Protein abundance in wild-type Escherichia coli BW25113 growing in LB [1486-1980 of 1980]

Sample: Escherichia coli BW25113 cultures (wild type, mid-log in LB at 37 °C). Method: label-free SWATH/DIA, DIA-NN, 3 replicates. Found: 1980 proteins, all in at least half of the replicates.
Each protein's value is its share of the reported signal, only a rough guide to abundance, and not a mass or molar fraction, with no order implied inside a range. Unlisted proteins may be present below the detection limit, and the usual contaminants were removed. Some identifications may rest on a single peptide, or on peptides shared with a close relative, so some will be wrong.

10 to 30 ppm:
* acpS
* acpT
* acs
* ahr
* alr
* amiA
* amiC
* ampC
* anmK
* argD
* arsC
* artJ
* artQ
* asmA
* asnA
* asnC
* bdcR
* bepA
* bioH
* btuF
* cca
* ccmH
* ccp
* cedA
* cirA
* clsA
* coaE
* cobT
* cpdA
* csdA
* csdE
* csiE
* cstA
* cvpA
* cycA
* cysD
* dam
* dcm
* dgkA
* dgoR
* dinI
* dinJ
* dnaE
* dnaQ
* dnaT
* dsbE
* dusB
* entE
* envC
* epmB
* epmC
* fabY
* fadE
* fecE
* flgM
* folK
* frlB
* fucO
* fucR
* gabD
* galR
* garD
* gcvA
* ggaR
* ghxP
* glnE
* glpE
* gluQ
* gntT
* gsiB
* gudD
* hcp
* hcr
* hcxB
* hda
* helD
* hemD
* hemH
* hemW
* hisA
* holC
* holD
* hspQ
* hybE
* hybO
* hypD
* hypE
* lacI
* lapA
* ldcA
* letB
* lldR
* lptC
* lpxK
* lsrR
* lysC
* lysO
* malY
* mdtK
* menE
* menF
* menI
* mepM
* metC
* metE
* mltB
* mltG
* mnmC
* modF
* mqsA
* mrcA
* mscK
* msyB
* murJ
* mutL
* mutM
* mutT
* nadD
* nagK
* nanY
* napG
* nikE
* nikR
* nlpA
* nlpE
* nlpI
* nsrR
* nudB
* nudC
* nuoN
* pabB
* paeA
* panF
* pcm
* pdxA
* pdxI
* pgpC
* phoB
* pldA
* pliG
* pmrD
* ppsR
* priB
* pspB
* purK
* purN
* pxpC
* pyrE
* qmcA
* rarA
* ravA
* rbbA
* rbn
* rcnR
* rcsC
* rdsA
* recG
* recO
* rimI
* rimJ
* rlmC
* rlmD
* rluE
* rpiB
* rpiR
* rpoS
* rseA
* rsmD
* rsmF
* rsmJ
* rspR
* rsxB
* ruvA
* ruvC
* sad
* sapF
* sbp
* sdiA
* selU
* sfsA
* slt
* srlR
* syd
* tamB
* tatC
* tatD
* tcyN
* tdcC
* tesA
* tolA
* tonB
* treA
* trmL
* trpC
* trpR
* truC
* tusB
* tusE
* uacR
* ubiA
* ugpQ
* uidR
* waaJ
* waaP
* wecF
* wecG
* xerD
* xseA
* yacL
* yafJ
* yafN
* yahJ
* yahO
* yaiI
* yaiW
* yajO
* ybaM
* ybdF
* ybfE
* ybhB
* ybhK
* ybjL
* ycaC
* yccX
* yceI
* ychJ
* yciC
* ydcI
* yddM
* ydgJ
* ydiY
* ydjF
* yeaO
* yebE
* yebF
* yefM
* yegD
* yegH
* yegU
* yehD
* yehZ
* yeiE
* yejM
* yfaE
* yfcH
* yfeC
* yfgJ
* yfhM
* yfiC
* ygaP
* ygdR
* ygeR
* yggU
* yghA
* yghJ
* yghU
* ygiQ
* ygiS
* ygjH
* yhaM
* yheT
* yibF
* yicH
* yidB
* yidR
* yigB
* yiiQ
* yiiS
* yjbD
* yjdC
* yjjG
* ynfD
* ynfE/ynfF
* ynjB
* yobA
* yojI
* ypdB
* ypfJ
* ypjD
* yqeF
* yqgF
* yraR
* ytfQ
* znuC
* zur

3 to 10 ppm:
* acrR
* aegA
* agaV
* aldB
* argH
* astC
* barA
* bcr
* bioB
* bisC
* ccmE
* cohE
* cpxP
* cusR
* cutA
* cvrA
* cyaA
* cysA
* dbpA
* deoR
* dgcJ
* dicA
* dnaC
* dppF
* dusC
* ebgR
* entA
* entC
* envZ
* fadB
* fadI
* fdhD
* fdnI
* fdoI
* fepA
* fepB
* fetB
* flgE
* fliL
* flk
* folM
* frlR
* fsaA
* fsr
* ftsB
* fumB
* fumD
* galS
* glnD
* glnL
* gsiA
* hdfR
* hemA
* hemF
* higA
* hisI
* holA
* hslR
* htrL
* hybB
* iaaA
* iclR
* idnO
* ilvG
* insA9/insA1/insA2/…
* intF
* kduD
* kefC
* leuC
* lgoR
* lolE
* lsrF
* lysA
* macA
* malI
* malZ
* mazF
* mepA
* metB
* mhpE
* mhpR
* mltC
* mmuM
* mngR
* moaA
* mobA
* mraZ
* mtlR
* mtr
* nei
* nfi
* nrfB
* nudI
* nudK
* nudL
* ogt
* otsA
* paaY
* pabC
* panE
* pheP
* phoQ
* plsY
* pqqU
* priA
* prlF
* prmC
* proY
* pspF
* punC
* pxpA
* recD
* recF
* recQ
* relE
* rimK
* rnhA
* rpoH
* rppH
* rsd
* rssA
* rutR
* sbcC
* sbcD
* sdhE
* smrA
* sodC
* srkA
* sufA
* sufC
* tag
* tapT
* tdcD
* tdcF
* thiD
* tnaB
* topB
* torR
* treR
* tusC
* ubiX
* uidA
* ulaR
* wecD
* yacC
* yafD
* yafV
* ybaQ
* ybcH
* ybgS
* ycbB
* ycbJ
* yccS
* ychA
* yciF
* ycjF
* ycjW
* yddE
* ydhJ
* ydiK
* ydjL
* yeaG
* yejG
* yfbR
* yfhH
* ygdG
* yghB
* yhfZ
* yhhA
* yiaJ
* yibQ
* yicN
* yieE
* yigZ
* yihG
* yihM
* yjbB
* yjcO
* yjiX
* yjjU
* yjjV
* ymjA
* ynhG
* yniA
* yoaE
* ypeB
* yqhC
* yqiA
* yqiB
* yqjK
* ysgA
* ytfE
* zntR

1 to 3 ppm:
* adeP
* btsS
* dgt
* glrR
* gltK
* hrpB
* kdpD
* menH
* mtgA
* nadK
* yafK
* ygaV
* yheU
* yhhW
* yidE
* yjcE
* yobD